STOM Stomatin in Equus caballus [F6RA08]

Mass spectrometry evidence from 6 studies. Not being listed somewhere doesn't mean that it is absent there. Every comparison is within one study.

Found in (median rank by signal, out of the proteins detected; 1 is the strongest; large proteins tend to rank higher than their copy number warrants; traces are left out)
• deep digital flexor tendon: no. 260 of 3900 (1 study)
• superficial digital flexor tendon: no. 290 of 4600 (1 study)
• common digital extensor tendon: no. 340 of 3800 (1 study)
• articular cartilage: no. 490 of 3000 (1 study)
• dental pulp: no. 260 of 880 (1 study)
• right atrium: no. 1200 of 4800 (1 study)
• left ventricle: no. 1300 of 4500 (1 study)
• myofibroblasts: no. 1100 of 3200 (1 study)
• right ventricle: no. 1500 of 4600 (1 study)
• left atrium: no. 1300 of 3500 (2 studies, 1200 to 1400)